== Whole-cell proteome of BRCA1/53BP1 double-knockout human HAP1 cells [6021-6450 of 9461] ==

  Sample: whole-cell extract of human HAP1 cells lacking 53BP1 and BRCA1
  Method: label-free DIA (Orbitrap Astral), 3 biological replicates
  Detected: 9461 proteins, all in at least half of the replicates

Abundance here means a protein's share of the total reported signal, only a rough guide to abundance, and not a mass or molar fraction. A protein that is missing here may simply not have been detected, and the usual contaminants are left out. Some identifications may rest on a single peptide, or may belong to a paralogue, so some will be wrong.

rank,gene,protein name,amount (ppm),seen in
6021,TLK1,Serine/threonine-protein kinase tousled-like 1,5.5,3/3
6022,PIK3AP1,Phosphoinositide 3-kinase adapter protein 1,5.5,3/3
6023,FBXO2,F-box only protein 2,5.5,3/3
6024,CAPN7,Calpain-7,5.4,3/3
6025,ELP4,Elongator complex protein 4,5.4,3/3
6026,CINP,Cyclin-dependent kinase 2-interacting protein,5.4,3/3
6027,ZNF771,Zinc finger protein 771,5.4,3/3
6028,USP20,Ubiquitin carboxyl-terminal hydrolase 20,5.4,3/3
6029,OGDHL,"2-oxoglutarate dehydrogenase-like, mitochondrial",5.4,3/3
6030,PRELID1,"PRELI domain-containing protein 1, mitochondrial",5.4,3/3
6031,UBR3,E3 ubiquitin-protein ligase UBR3,5.4,3/3
6032,ELOVL1,Very long chain fatty acid elongase 1,5.4,3/3
6033,PHF21A,PHD finger protein 21A,5.4,3/3
6034,ADAM17,Disintegrin and metalloproteinase domain-containing protein 17,5.4,3/3
6035,SUPT7L,STAGA complex 65 subunit gamma,5.4,3/3
6036,DGKZ,Diacylglycerol kinase zeta,5.4,3/3
6037,TAF6L,TAF6-like RNA polymerase II p300/CBP-associated factor-associated factor 65 kDa subunit 6L,5.4,3/3
6038,TRMT44,Probable tRNA (uracil-O(2)-)-methyltransferase,5.4,3/3
6039,ALG10B/ALG10,"Dol-P-Glc:Glc(2)Man(9)GlcNAc(2)-PP-Dol alpha-1,2-glucosyltransferase",5.4,3/3
6040,KIAA0930,Uncharacterized protein KIAA0930,5.4,3/3
6041,SLC38A2,Sodium-coupled neutral amino acid symporter 2,5.4,3/3
6042,S100PBP,S100P-binding protein,5.4,3/3
6043,FBLIM1,Filamin-binding LIM protein 1,5.4,3/3
6044,NOL3,Nucleolar protein 3,5.4,3/3
6045,SGSH,N-sulphoglucosamine sulphohydrolase,5.4,3/3
6046,PRIMPOL,DNA-directed primase/polymerase protein,5.4,3/3
6047,AVL9,Late secretory pathway protein AVL9 homolog,5.4,3/3
6048,ATAT1,Alpha-tubulin N-acetyltransferase 1,5.4,3/3
6049,PRDM10,PR domain zinc finger protein 10,5.4,3/3
6050,AP3S2,AP-3 complex subunit sigma-2,5.4,3/3
6051,TRIM14,Tripartite motif-containing protein 14,5.4,3/3
6052,ATG12,Ubiquitin-like protein ATG12,5.4,3/3
6053,SPRYD7,SPRY domain-containing protein 7,5.4,3/3
6054,LHX1/LHX5,LIM/homeobox protein Lhx1,5.4,3/3
6055,ZNF217,Zinc finger protein 217,5.4,3/3
6056,BIRC5,Baculoviral IAP repeat-containing protein 5,5.4,3/3
6057,ANKRD11,Ankyrin repeat domain-containing protein 11,5.3,3/3
6058,RBSN,Rabenosyn-5,5.3,3/3
6059,NFRKB,Nuclear factor related to kappa-B-binding protein,5.3,3/3
6060,EEIG2,EEIG family member 2,5.3,3/3
6061,LARP6,La-related protein 6,5.3,3/3
6062,RPS6KA4/RPS6KA5,Ribosomal protein S6 kinase alpha-4,5.3,3/3
6063,CIZ1,Cip1-interacting zinc finger protein,5.3,3/3
6064,TMEM63B,Mechanosensitive cation channel TMEM63B,5.3,3/3
6065,SLIT2,Slit homolog 2 protein,5.3,3/3
6066,GLTP,Glycolipid transfer protein,5.3,3/3
6067,HMGCR,3-hydroxy-3-methylglutaryl-coenzyme A reductase,5.3,3/3
6068,RFXANK,DNA-binding protein RFXANK,5.3,3/3
6069,KLHL22,Kelch-like protein 22,5.3,3/3
6070,LMCD1,LIM and cysteine-rich domains protein 1,5.3,3/3
6071,ATP6V1F,V-type proton ATPase subunit F,5.3,3/3
6072,CWC25,Pre-mRNA-splicing factor CWC25 homolog,5.3,3/3
6073,ARHGAP4,Rho GTPase-activating protein 4,5.3,3/3
6074,PATZ1,"POZ-, AT hook-, and zinc finger-containing protein 1",5.3,3/3
6075,DTNB,Dystrobrevin beta,5.3,3/3
6076,PPP1R11,E3 ubiquitin-protein ligase PPP1R11,5.3,3/3
6077,CCDC120,Coiled-coil domain-containing protein 120,5.3,3/3
6078,UEVLD,Ubiquitin-conjugating enzyme E2 variant 3,5.3,3/3
6079,SPA17,Sperm surface protein Sp17,5.3,3/3
6080,MBOAT2,Membrane-bound glycerophospholipid O-acyltransferase 2,5.3,3/3
6081,KIDINS220,Kinase D-interacting substrate of 220 kDa,5.3,3/3
6082,IFT81,Intraflagellar transport protein 81 homolog,5.3,3/3
6083,CCDC88C,Protein Daple,5.3,3/3
6084,DECR2,"Peroxisomal 2,4-dienoyl-CoA reductase [(3E)-enoyl-CoA-producing]",5.3,3/3
6085,MAD2L1BP,MAD2L1-binding protein,5.3,3/3
6086,CTSF,Cathepsin F,5.3,3/3
6087,NRBF2,Nuclear receptor-binding factor 2,5.3,3/3
6088,WWTR1,WW domain-containing transcription regulator protein 1,5.2,3/3
6089,SLC30A5,Proton-coupled zinc antiporter SLC30A5,5.2,3/3
6090,ABHD17C,Alpha/beta hydrolase domain-containing protein 17C,5.2,3/3
6091,DHX34,Probable ATP-dependent RNA helicase DHX34,5.2,3/3
6092,IL17RA,Interleukin-17 receptor A,5.2,3/3
6093,WBP4,WW domain-binding protein 4,5.2,3/3
6094,PI4K2B,Phosphatidylinositol 4-kinase type 2-beta,5.2,3/3
6095,PTPRU,Receptor-type tyrosine-protein phosphatase U,5.2,3/3
6096,PDZD8,PDZ domain-containing protein 8,5.2,3/3
6097,CALCOCO2,Calcium-binding and coiled-coil domain-containing protein 2,5.2,3/3
6098,UBE2J1,Ubiquitin-conjugating enzyme E2 J1,5.2,3/3
6099,NCEH1,Neutral cholesterol ester hydrolase 1,5.2,3/3
6100,SPINT1,Kunitz-type protease inhibitor 1,5.2,3/3
6101,SYN3,Synapsin-3,5.2,3/3
6102,ABHD6,Monoacylglycerol lipase ABHD6,5.2,3/3
6103,EEPD1,Endonuclease/exonuclease/phosphatase family domain-containing protein 1,5.2,3/3
6104,PPFIA3/PPFIA1,Liprin-alpha-3,5.2,3/3
6105,NOCT,Nocturnin,5.2,3/3
6106,CHN1,N-chimaerin,5.2,3/3
6107,SCOC,Short coiled-coil protein,5.2,3/3
6108,WWOX,WW domain-containing oxidoreductase,5.2,3/3
6109,FAM120B,Constitutive coactivator of peroxisome proliferator-activated receptor gamma,5.2,3/3
6110,ENTPD5,Nucleoside diphosphate phosphatase ENTPD5,5.2,3/3
6111,PPP3CC,Serine/threonine-protein phosphatase 2B catalytic subunit gamma isoform,5.2,3/3
6112,METTL21A,Protein N-lysine methyltransferase METTL21A,5.2,3/3
6113,ALKBH3,Alpha-ketoglutarate-dependent dioxygenase alkB homolog 3,5.2,3/3
6114,CASTOR2,Cytosolic arginine sensor for mTORC1 subunit 2,5.2,3/3
6115,R3HCC1,R3H and coiled-coil domain-containing protein 1,5.2,3/3
6116,GLCCI1,Glucocorticoid-induced transcript 1 protein,5.2,3/3
6117,MTMR3/MTMR4,"Phosphatidylinositol-3,5-bisphosphate 3-phosphatase MTMR3",5.2,3/3
6118,ING1,Inhibitor of growth protein 1,5.2,3/3
6119,URM1,Ubiquitin-related modifier 1,5.2,3/3
6120,ADCY3,Adenylate cyclase type 3,5.2,3/3
6121,ANGEL2,Protein angel homolog 2,5.2,3/3
6122,TSC1,Hamartin,5.1,3/3
6123,MPPED2,Metallophosphoesterase MPPED2,5.1,3/3
6124,MECOM/PRDM16,Histone-lysine N-methyltransferase MECOM,5.1,3/3
6125,PLXDC2,Plexin domain-containing protein 2,5.1,3/3
6126,SMIM12,Small integral membrane protein 12,5.1,3/3
6127,FOXJ3,Forkhead box protein J3,5.1,3/3
6128,RCE1,CAAX prenyl protease 2,5.1,3/3
6129,PANX1,Pannexin-1,5.1,3/3
6130,METTL17,"Ribosome assembly protein METTL17, mitochondrial",5.1,3/3
6131,COPRS,Coordinator of PRMT5 and differentiation stimulator,5.1,3/3
6132,DSN1,Kinetochore-associated protein DSN1 homolog,5.1,3/3
6133,HOXC6/HOXB9/HOXC8/…,Homeobox protein Hox-C6,5.1,3/3
6134,WDR20,WD repeat-containing protein 20,5.1,3/3
6135,KCMF1,E3 ubiquitin-protein ligase KCMF1,5.1,3/3
6136,NAXD,ATP-dependent (S)-NAD(P)H-hydrate dehydratase,5.1,3/3
6137,ZFYVE26,Zinc finger FYVE domain-containing protein 26,5.1,3/3
6138,FEM1B,Protein fem-1 homolog B,5.1,3/3
6139,MDP1,Magnesium-dependent phosphatase 1,5.1,3/3
6140,DOCK6,Dedicator of cytokinesis protein 6,5.1,3/3
6141,ZNF330,Zinc finger protein 330,5.1,3/3
6142,CNNM3/CNNM4,Metal transporter CNNM3,5.1,3/3
6143,ATP2A3,Sarcoplasmic/endoplasmic reticulum calcium ATPase 3,5,3/3
6144,EXTL3,Exostosin-like 3,5,3/3
6145,IGSF3,Immunoglobulin superfamily member 3,5,3/3
6146,ZDHHC13/ZDHHC17,Palmitoyltransferase ZDHHC13,5,3/3
6147,SIN3B,Paired amphipathic helix protein Sin3b,5,3/3
6148,DPM3,Dolichol-phosphate mannosyltransferase subunit 3,5,3/3
6149,SNAP47,Synaptosomal-associated protein 47,5,3/3
6150,FAM3A,Protein FAM3A,5,3/3
6151,SH3BP5L,SH3 domain-binding protein 5-like,5,3/3
6152,L3MBTL3,Lethal(3)malignant brain tumor-like protein 3,5,3/3
6153,TUT7,Terminal uridylyltransferase 7,5,3/3
6154,CNTLN,Centlein,5,3/3
6155,SEC14L2,SEC14-like protein 2,5,3/3
6156,EOGT,EGF domain-specific O-linked N-acetylglucosamine transferase,5,3/3
6157,SMARCAL1,SWI/SNF-related matrix-associated actin-dependent regulator of chromatin subfamily A-like protein 1,5,3/3
6158,TENT2,Poly(A) RNA polymerase GLD2,5,3/3
6159,DGKH,Diacylglycerol kinase eta,5,3/3
6160,SEMA4C,Semaphorin-4C,5,3/3
6161,MIS18BP1,Mis18-binding protein 1,5,3/3
6162,HOOK1,Protein Hook homolog 1,5,3/3
6163,Mgu,Uroporphyrinogen-III synthase,5,3/3
6164,GGPS1,Geranylgeranyl pyrophosphate synthase,5,3/3
6165,LATS1,Serine/threonine-protein kinase LATS1,5,3/3
6166,RNPC3,RNA-binding region-containing protein 3,5,3/3
6167,TBPL1,TATA box-binding protein-like 1,5,3/3
6168,AKAP10,"A-kinase anchor protein 10, mitochondrial",5,3/3
6169,TMEM160,Transmembrane protein 160,5,3/3
6170,TOMM40L,Mitochondrial import receptor subunit TOM40B,4.9,3/3
6171,INPP5A,Inositol polyphosphate-5-phosphatase A,4.9,3/3
6172,IRF5,Interferon regulatory factor 5,4.9,3/3
6173,TMEM258,Dolichyl-diphosphooligosaccharide--protein glycosyltransferase subunit TMEM258,4.9,3/3
6174,SORL1,Sortilin-related receptor,4.9,3/3
6175,FZD7/FZD2,Frizzled-7,4.9,3/3
6176,STARD9,StAR-related lipid transfer protein 9,4.9,2/3
6177,MEF2D/MEF2C/MEF2A,Myocyte-specific enhancer factor 2D,4.9,3/3
6178,CHD6,Chromodomain-helicase-DNA-binding protein 6,4.9,3/3
6179,PRDM15,PR domain zinc finger protein 15,4.9,3/3
6180,PTTG1IP,Pituitary tumor-transforming gene 1 protein-interacting protein,4.9,3/3
6181,FAM107B,Protein FAM107B,4.9,3/3
6182,GTF2IRD1,General transcription factor II-I repeat domain-containing protein 1,4.9,3/3
6183,CLCN5,H(+)/Cl(-) exchange transporter 5,4.9,3/3
6184,MALT1,Mucosa-associated lymphoid tissue lymphoma translocation protein 1,4.9,3/3
6185,TRAPPC9,Trafficking protein particle complex subunit 9,4.9,3/3
6186,TBC1D20,TBC1 domain family member 20,4.9,3/3
6187,ADA,Adenosine deaminase,4.9,3/3
6188,GMEB2,Glucocorticoid modulatory element-binding protein 2,4.9,3/3
6189,TAF8,Transcription initiation factor TFIID subunit 8,4.9,3/3
6190,CDC42EP3,Cdc42 effector protein 3,4.9,3/3
6191,HOXA10,Homeobox protein Hox-A10,4.9,3/3
6192,XRCC3,DNA repair protein XRCC3,4.9,3/3
6193,BCL9,B-cell CLL/lymphoma 9 protein,4.9,3/3
6194,ELF2,ETS-related transcription factor Elf-2,4.9,3/3
6195,ENDOD1,Endonuclease domain-containing 1 protein,4.9,3/3
6196,LMBRD2,G-protein coupled receptor-associated protein LMBRD2,4.9,3/3
6197,FOXA1,Hepatocyte nuclear factor 3-alpha,4.9,3/3
6198,C1GALT1C1,C1GALT1-specific chaperone 1,4.9,3/3
6199,JMJD1C,Probable JmjC domain-containing histone demethylation protein 2C,4.9,3/3
6200,C5orf24,UPF0461 protein C5orf24,4.9,3/3
6201,ANKRD50,Ankyrin repeat domain-containing protein 50,4.9,3/3
6202,IFT88,Intraflagellar transport protein 88 homolog,4.9,3/3
6203,TRERF1,Transcriptional-regulating factor 1,4.9,3/3
6204,CCNT2,Cyclin-T2,4.9,3/3
6205,MORC2,ATPase MORC2,4.9,3/3
6206,NCBP2AS2,Protein NCBP2AS2,4.8,3/3
6207,SLC15A4,Solute carrier family 15 member 4,4.8,3/3
6208,NPTX1,Neuronal pentraxin-1,4.8,3/3
6209,SIX3,Homeobox protein SIX3,4.8,3/3
6210,DAB2,Disabled homolog 2,4.8,3/3
6211,SMG7,Nonsense-mediated mRNA decay factor SMG7,4.8,3/3
6212,SLC49A4,Solute carrier family 49 member 4,4.8,3/3
6213,ASB1,Ankyrin repeat and SOCS box protein 1,4.8,3/3
6214,INO80C,INO80 complex subunit C,4.8,3/3
6215,AEBP2,Zinc finger protein AEBP2,4.8,3/3
6216,RC3H2,Roquin-2,4.8,3/3
6217,COL6A2,Collagen alpha-2(VI) chain,4.8,3/3
6218,NLRX1,NLR family member X1,4.8,3/3
6219,AGRN,Agrin,4.8,3/3
6220,PCBD2,Pterin-4-alpha-carbinolamine dehydratase 2,4.8,3/3
6221,KIF1C,Kinesin-like protein KIF1C,4.8,3/3
6222,ZNHIT1,Zinc finger HIT domain-containing protein 1,4.8,3/3
6223,SLX4,Structure-specific endonuclease subunit SLX4,4.8,3/3
6224,FOXP4,Forkhead box protein P4,4.8,3/3
6225,LENG8,Leukocyte receptor cluster member 8,4.8,3/3
6226,BRPF1,Peregrin,4.8,3/3
6227,OVOL2,Transcription factor Ovo-like 2,4.8,2/3
6228,MPP7,MAGUK p55 subfamily member 7,4.8,3/3
6229,SNX14,Sorting nexin-14,4.8,3/3
6230,LRCH3,DISP complex protein LRCH3,4.8,3/3
6231,FBXW2,F-box/WD repeat-containing protein 2,4.8,3/3
6232,C3orf38,Uncharacterized protein C3orf38,4.8,3/3
6233,PRMT6,Protein arginine N-methyltransferase 6,4.8,3/3
6234,KBTBD11,Kelch repeat and BTB domain-containing protein 11,4.8,3/3
6235,MON1B,Vacuolar fusion protein MON1 homolog B,4.8,3/3
6236,TCP11L1,T-complex protein 11-like protein 1,4.8,3/3
6237,TMEM106B,Transmembrane protein 106B,4.8,3/3
6238,MOCS1,Molybdenum cofactor biosynthesis protein 1,4.8,3/3
6239,C1orf52,UPF0690 protein C1orf52,4.8,3/3
6240,RABIF,Guanine nucleotide exchange factor MSS4,4.8,3/3
6241,C18orf21,UPF0711 protein C18orf21,4.8,3/3
6242,DNAAF2,Protein kintoun,4.8,3/3
6243,NEU3,Sialidase-3,4.8,3/3
6244,KDM5B,Lysine-specific demethylase 5B,4.7,3/3
6245,PLEKHG4,Puratrophin-1,4.7,3/3
6246,POLR3K,DNA-directed RNA polymerase III subunit RPC10,4.7,3/3
6247,VMA12,Vacuolar ATPase assembly protein VMA12,4.7,3/3
6248,TCF12,Transcription factor 12,4.7,3/3
6249,ZHX2,Zinc fingers and homeoboxes protein 2,4.7,3/3
6250,RETREG2,Reticulophagy regulator 2,4.7,3/3
6251,REEP1,Receptor expression-enhancing protein 1,4.7,3/3
6252,SATB2,DNA-binding protein SATB2,4.7,3/3
6253,APOE,Apolipoprotein E,4.7,3/3
6254,WDR55,WD repeat-containing protein 55,4.7,3/3
6255,LRRC14,Leucine-rich repeat-containing protein 14,4.7,3/3
6256,MTF2,Metal-response element-binding transcription factor 2,4.7,3/3
6257,DIP2A,Disco-interacting protein 2 homolog A,4.7,3/3
6258,CA13,Carbonic anhydrase 13,4.7,3/3
6259,TBC1D2B,TBC1 domain family member 2B,4.7,3/3
6260,MED13,Mediator of RNA polymerase II transcription subunit 13,4.7,3/3
6261,RIMKLB,Beta-citrylglutamate synthase B,4.7,3/3
6262,VAMP2,Vesicle-associated membrane protein 2,4.7,3/3
6263,FKBP1B,Peptidyl-prolyl cis-trans isomerase FKBP1B,4.7,3/3
6264,PFDN5,Prefoldin subunit 5,4.7,3/3
6265,PGM2L1,"Glucose 1,6-bisphosphate synthase",4.7,3/3
6266,MTMR8,"Phosphatidylinositol-3,5-bisphosphate 3-phosphatase MTMR8",4.7,3/3
6267,MTNAP1,Mitochondrial nucleoid-associated protein 1,4.7,3/3
6268,BNIP3,BCL2/adenovirus E1B 19 kDa protein-interacting protein 3,4.7,3/3
6269,KBTBD4,Kelch repeat and BTB domain-containing protein 4,4.6,3/3
6270,IFT70A,Intraflagellar transport protein 70A,4.6,3/3
6271,CACUL1,CDK2-associated and cullin domain-containing protein 1,4.6,3/3
6272,BCL2L12,Bcl-2-like protein 12,4.6,3/3
6273,MKNK1,MAP kinase-interacting serine/threonine-protein kinase 1,4.6,3/3
6274,RAD51AP1,RAD51-associated protein 1,4.6,3/3
6275,LARP1B,La-related protein 1B,4.6,3/3
6276,LRIF1,Ligand-dependent nuclear receptor-interacting factor 1,4.6,3/3
6277,FANCA,Fanconi anemia group A protein,4.6,3/3
6278,WDR25,WD repeat-containing protein 25,4.6,3/3
6279,CD36,Platelet glycoprotein 4,4.6,3/3
6280,PLCD1,"1-phosphatidylinositol 4,5-bisphosphate phosphodiesterase delta-1",4.6,3/3
6281,TBX5,T-box transcription factor TBX5,4.6,3/3
6282,SOCS2,Suppressor of cytokine signaling 2,4.6,3/3
6283,DEPDC1,DEP domain-containing protein 1A,4.6,3/3
6284,RLF,Zinc finger protein Rlf,4.6,3/3
6285,TCIRG1,V-type proton ATPase 116 kDa subunit a 3,4.6,3/3
6286,OSBPL10,Oxysterol-binding protein-related protein 10,4.6,3/3
6287,ALKBH2,DNA oxidative demethylase ALKBH2,4.6,3/3
6288,PHC3,Polyhomeotic-like protein 3,4.6,3/3
6289,VPS39,Vam6/Vps39-like protein,4.6,3/3
6290,NDOR1,NADPH-dependent diflavin oxidoreductase 1,4.6,3/3
6291,SESN2,Sestrin-2,4.6,3/3
6292,GFPT2,Glutamine--fructose-6-phosphate aminotransferase [isomerizing] 2,4.6,3/3
6293,EMSY,BRCA2-interacting transcriptional repressor EMSY,4.6,3/3
6294,CRTC1,CREB-regulated transcription coactivator 1,4.6,3/3
6295,PACS2,Phosphofurin acidic cluster sorting protein 2,4.6,3/3
6296,ZNF536,Zinc finger protein 536,4.6,3/3
6297,UPF3A,Regulator of nonsense transcripts 3A,4.6,3/3
6298,MEX3C/MEX3B,RNA-binding E3 ubiquitin-protein ligase MEX3C,4.6,3/3
6299,POLG2,DNA polymerase subunit gamma-2,4.6,3/3
6300,RRN3,RNA polymerase I-specific transcription initiation factor RRN3,4.6,3/3
6301,RETREG1,Reticulophagy regulator 1,4.5,3/3
6302,ZBTB3,Zinc finger and BTB domain-containing protein 3,4.5,3/3
6303,ACAD10,Acyl-CoA dehydrogenase family member 10,4.5,3/3
6304,PLEKHG4B,Pleckstrin homology domain-containing family G member 4B,4.5,3/3
6305,SLC30A6,Zinc transporter 6,4.5,3/3
6306,C7orf25,UPF0415 protein C7orf25,4.5,3/3
6307,CCNA1,Cyclin-A1,4.5,2/3
6308,MFAP3/MFAP3L,Microfibril-associated glycoprotein 3,4.5,3/3
6309,RAB11FIP2,Rab11 family-interacting protein 2,4.5,3/3
6310,GPSM1,G-protein-signaling modulator 1,4.5,3/3
6311,TLCD3A,TLC domain-containing protein 3A,4.5,3/3
6312,DCAF4,DDB1- and CUL4-associated factor 4,4.5,3/3
6313,ST6GAL1,"Beta-galactoside alpha-2,6-sialyltransferase 1",4.5,3/3
6314,ZC4H2,Zinc finger C4H2 domain-containing protein,4.5,3/3
6315,MCF2L,Guanine nucleotide exchange factor DBS,4.5,3/3
6316,SMIM26,Small integral membrane protein 26,4.5,3/3
6317,FCSK,L-fucose kinase,4.5,3/3
6318,MTHFR,Methylenetetrahydrofolate reductase (NADPH),4.5,3/3
6319,TBC1D1,TBC1 domain family member 1,4.5,3/3
6320,LRRC20,Leucine-rich repeat-containing protein 20,4.5,3/3
6321,ATP11A,Phospholipid-transporting ATPase IH,4.5,3/3
6322,C19orf47,Uncharacterized protein C19orf47,4.5,3/3
6323,SLC10A3,P3 protein,4.5,3/3
6324,JPH1,Junctophilin-1,4.5,3/3
6325,MPHOSPH9,M-phase phosphoprotein 9,4.5,3/3
6326,MTMR10,Myotubularin-related protein 10,4.5,3/3
6327,OSER1,Oxidative stress-responsive serine-rich protein 1,4.5,3/3
6328,FAM133B/FAM133A,Protein FAM133B,4.5,3/3
6329,ZNF131,Zinc finger protein 131,4.5,3/3
6330,ING2,Inhibitor of growth protein 2,4.5,3/3
6331,VPS72,Vacuolar protein sorting-associated protein 72 homolog,4.5,3/3
6332,LIMK1,LIM domain kinase 1,4.5,3/3
6333,PNMA1,Paraneoplastic antigen Ma1,4.5,3/3
6334,CLU,Clusterin,4.5,3/3
6335,WDR83,WD repeat domain-containing protein 83,4.5,3/3
6336,PUS10,tRNA pseudouridine synthase Pus10,4.5,3/3
6337,IFT22,Intraflagellar transport protein 22 homolog,4.5,3/3
6338,TRMT2A,tRNA (uracil-5-)-methyltransferase homolog A,4.5,3/3
6339,DIS3L,DIS3-like exonuclease 1,4.5,3/3
6340,CTDSPL/CTDSP1,CTD small phosphatase-like protein,4.5,3/3
6341,METAP1D,"Methionine aminopeptidase 1D, mitochondrial",4.5,3/3
6342,RERE,Arginine-glutamic acid dipeptide repeats protein,4.5,3/3
6343,ZBTB10,Zinc finger and BTB domain-containing protein 10,4.5,3/3
6344,CEP85L,Centrosomal protein of 85 kDa-like,4.4,3/3
6345,MTG2,Mitochondrial ribosome-associated GTPase 2,4.4,3/3
6346,ARHGEF6,Rho guanine nucleotide exchange factor 6,4.4,3/3
6347,IL6ST,Interleukin-6 receptor subunit beta,4.4,3/3
6348,SLC25A28,Mitoferrin-2,4.4,3/3
6349,MGAT5/CCDC126,"Alpha-1,6-mannosylglycoprotein 6-beta-N-acetylglucosaminyltransferase A",4.4,3/3
6350,SLC4A2,Anion exchange protein 2,4.4,3/3
6351,ATRN,Attractin,4.4,3/3
6352,HDAC8,Histone deacetylase 8,4.4,3/3
6353,DCP1B,mRNA-decapping enzyme 1B,4.4,3/3
6354,RASAL2,Ras GTPase-activating protein nGAP,4.4,3/3
6355,EEF2KMT/FAM86B2/FAM86B1/…,Protein-lysine N-methyltransferase EEF2KMT,4.4,3/3
6356,GPRIN1,G protein-regulated inducer of neurite outgrowth 1,4.4,3/3
6357,EPB41L1,Band 4.1-like protein 1,4.4,3/3
6358,H2BC11,Histone H2B type 1-J,4.4,3/3
6359,CTSV,Cathepsin L2,4.4,3/3
6360,TBC1D22A,TBC1 domain family member 22A,4.4,3/3
6361,SCAI,Protein SCAI,4.4,3/3
6362,TAF3,Transcription initiation factor TFIID subunit 3,4.4,3/3
6363,MDK,Midkine,4.4,3/3
6364,ACVR2A,Activin receptor type-2A,4.4,3/3
6365,DNAJC6,Auxilin,4.4,3/3
6366,LDLR,Low-density lipoprotein receptor,4.4,3/3
6367,CENPN,Centromere protein N,4.4,3/3
6368,NAB2/NAB1,NGFI-A-binding protein 2,4.4,3/3
6369,TOM1L2,TOM1-like protein 2,4.4,3/3
6370,DPP8,Dipeptidyl peptidase 8,4.4,3/3
6371,DNMBP,Dynamin-binding protein,4.4,3/3
6372,MAN1A2,"Mannosyl-oligosaccharide 1,2-alpha-mannosidase IB",4.4,3/3
6373,RAD54L2,Helicase ARIP4,4.4,3/3
6374,SC5D,Lathosterol oxidase,4.4,3/3
6375,KMT5C,Histone-lysine N-methyltransferase KMT5C,4.4,3/3
6376,FBXO21,F-box only protein 21,4.4,3/3
6377,PAPOLG,Poly(A) polymerase gamma,4.4,3/3
6378,OGFOD2,2-oxoglutarate and iron-dependent oxygenase domain-containing protein 2,4.3,3/3
6379,FBLN1,Fibulin-1,4.3,3/3
6380,CCDC127,Coiled-coil domain-containing protein 127,4.3,3/3
6381,H6PD,GDH/6PGL endoplasmic bifunctional protein,4.3,3/3
6382,CTSL,Procathepsin L,4.3,3/3
6383,RTTN,Rotatin,4.3,3/3
6384,LENG1,Leukocyte receptor cluster member 1,4.3,3/3
6385,CSNK1G1,Casein kinase I isoform gamma-1,4.3,3/3
6386,SCRN2,Secernin-2,4.3,3/3
6387,CNPY4,Protein canopy homolog 4,4.3,3/3
6388,HEMK2,Methyltransferase HEMK2,4.3,3/3
6389,OSBPL2,Oxysterol-binding protein-related protein 2,4.3,3/3
6390,HASPIN,Serine/threonine-protein kinase haspin,4.3,3/3
6391,TYW3,tRNA wybutosine-synthesizing protein 3 homolog,4.3,3/3
6392,ITPKA,Inositol-trisphosphate 3-kinase A,4.3,3/3
6393,CAPN6,Calpain-6,4.3,3/3
6394,AGPAT3,1-acyl-sn-glycerol-3-phosphate acyltransferase gamma,4.3,3/3
6395,UNC13B/UNC13A,Protein unc-13 homolog B,4.3,3/3
6396,RAPGEF2,Rap guanine nucleotide exchange factor 2,4.3,3/3
6397,VMA22,Vacuolar ATPase assembly protein VMA22,4.3,3/3
6398,SASH1,SAM and SH3 domain-containing protein 1,4.3,3/3
6399,BCL9L,B-cell CLL/lymphoma 9-like protein,4.3,3/3
6400,NEU1,Sialidase-1,4.3,3/3
6401,MND1,Meiotic nuclear division protein 1 homolog,4.3,3/3
6402,PYCARD,Apoptosis-associated speck-like protein containing a CARD,4.3,3/3
6403,GAN,Gigaxonin,4.3,3/3
6404,PPP2R3C,Serine/threonine-protein phosphatase 2A regulatory subunit B'' subunit gamma,4.3,3/3
6405,RNF34,E3 ubiquitin-protein ligase RNF34,4.3,3/3
6406,COMMD8,COMM domain-containing protein 8,4.3,3/3
6407,DCAF10,DDB1- and CUL4-associated factor 10,4.3,3/3
6408,IPO13,Importin-13,4.3,3/3
6409,PRKAR1B,cAMP-dependent protein kinase type I-beta regulatory subunit,4.3,3/3
6410,IFT80,Intraflagellar transport protein 80 homolog,4.3,3/3
6411,AGA,N(4)-(beta-N-acetylglucosaminyl)-L-asparaginase,4.3,3/3
6412,C2CD2,C2 domain-containing protein 2,4.3,3/3
6413,CRTC2,CREB-regulated transcription coactivator 2,4.2,3/3
6414,NECTIN3,Nectin-3,4.2,3/3
6415,DYM,Dymeclin,4.2,3/3
6416,TRMT2B,tRNA (uracil-5-)-methyltransferase homolog B,4.2,3/3
6417,SIPA1,Signal-induced proliferation-associated protein 1,4.2,3/3
6418,SGK3,Serine/threonine-protein kinase Sgk3,4.2,3/3
6419,SELENOK,Selenoprotein K,4.2,3/3
6420,CASP8AP2,CASP8-associated protein 2,4.2,3/3
6421,FSTL1,Follistatin-related protein 1,4.2,3/3
6422,INPP5F,Phosphatidylinositide phosphatase SAC2,4.2,3/3
6423,UBTD2/UBTD1,Ubiquitin domain-containing protein 2,4.2,3/3
6424,TAF1B,TATA box-binding protein-associated factor RNA polymerase I subunit B,4.2,3/3
6425,SLC35B4,Nucleotide sugar transporter SLC35B4,4.2,3/3
6426,CIAO2B,Cytosolic iron-sulfur assembly component 2B,4.2,3/3
6427,MOB3B,MOB kinase activator 3B,4.2,3/3
6428,PRELID3B,PRELI domain containing protein 3B,4.2,3/3
6429,ADAT3,Probable inactive tRNA-specific adenosine deaminase-like protein 3,4.2,3/3
6430,SEZ6L2,Seizure 6-like protein 2,4.2,3/3
6431,AIRIM,AFG2-interacting ribosome maturation factor,4.2,3/3
6432,POC1A,POC1 centriolar protein homolog A,4.2,3/3
6433,TMPPE,Transmembrane protein with metallophosphoesterase domain,4.2,3/3
6434,PCGF5,Polycomb group RING finger protein 5,4.2,3/3
6435,NCOA6,Nuclear receptor coactivator 6,4.2,3/3
6436,PRPF18,Pre-mRNA-splicing factor 18,4.2,3/3
6437,ITFG2,KICSTOR complex protein ITFG2,4.2,3/3
6438,ABHD15,Protein ABHD15,4.2,3/3
6439,ABRACL,Costars family protein ABRACL,4.2,3/3
6440,ROGDI,Protein rogdi homolog,4.2,3/3
6441,CDIN1,CDAN1-interacting nuclease 1,4.2,3/3
6442,ZFYVE27,Protrudin,4.2,3/3
6443,MLX,Max-like protein X,4.2,3/3
6444,NHLRC3,NHL repeat-containing protein 3,4.2,3/3
6445,PGS1,"CDP-diacylglycerol--glycerol-3-phosphate 3-phosphatidyltransferase, mitochondrial",4.2,3/3
6446,GNPTAB,N-acetylglucosamine-1-phosphotransferase subunits alpha/beta,4.2,3/3
6447,SBF2,Myotubularin-related protein 13,4.1,3/3
6448,SENP1,Sentrin-specific protease 1,4.1,3/3
6449,EXO1,Exonuclease 1,4.1,3/3
6450,SERPINF1,Pigment epithelium-derived factor,4.1,3/3